== Transmembrane protein 132C (TMEM132C) in Homo sapiens [Q8N3T6] ==

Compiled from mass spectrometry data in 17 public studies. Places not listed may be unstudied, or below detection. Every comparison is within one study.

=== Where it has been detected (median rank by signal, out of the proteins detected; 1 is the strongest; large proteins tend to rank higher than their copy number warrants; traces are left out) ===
* cerebrospinal fluid	no. 640 of 1200 (9 studies, middle half 540 to 910)
* amniotic fluid	no. 1100 of 1800 (1 study)
* D283 Med cells	no. 4600 of 9600 (1 study)
* prefrontal cortex	no. 5500 of 8500 (1 study)

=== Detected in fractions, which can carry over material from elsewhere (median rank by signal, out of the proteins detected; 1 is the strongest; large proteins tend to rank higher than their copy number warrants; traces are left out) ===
* cerebrospinal fluid, bead-enriched fraction	no. 430 of 1500 (1 study)

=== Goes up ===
* embryoid bodies differentiated from human H9 embryonic stem cells vs human H9 embryonic stem cells | embryoid body differentiation vs undifferentiated stem cells | 1.5x (n=3)
* H9 human embryonic stem cells differentiating into induced neurons by NGN2 induction | day 1 vs day 0 of neuronal differentiation | 1.9x (n=2)
* H9 human embryonic stem cells differentiating into induced neurons by NGN2 induction | day 2 vs day 0 of neuronal differentiation | 2.7x (n=2)
* H9 human embryonic stem cells differentiating into induced neurons by NGN2 induction | day 4 vs day 0 of neuronal differentiation | 2.1x (n=2)
* H9 human embryonic stem cells differentiating into induced neurons by NGN2 induction | day 6 vs day 0 of neuronal differentiation | 5.1x (n=2); this study has 3 more such comparisons

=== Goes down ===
* human high-grade serous ovarian cancer cells | MEK inhibitor (72 h) vs DMSO | quantified only in DMSO (n=3)

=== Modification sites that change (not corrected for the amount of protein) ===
* S1046 phosphorylation (Q8N3T6): human pluripotent stem cells differentiating into cerebral organoids | 1 day vs 0 min of differentiation | 2.5x higher (n=4)
* S1046 phosphorylation (Q8N3T6): human pluripotent stem cells differentiating into cerebral organoids | 4 days vs 0 min of differentiation | 7.4x higher (n=4)
* S1046 phosphorylation (Q8N3T6): human pluripotent stem cells differentiating into cerebral organoids | 8 days vs 0 min of differentiation | 9.4x higher (n=4)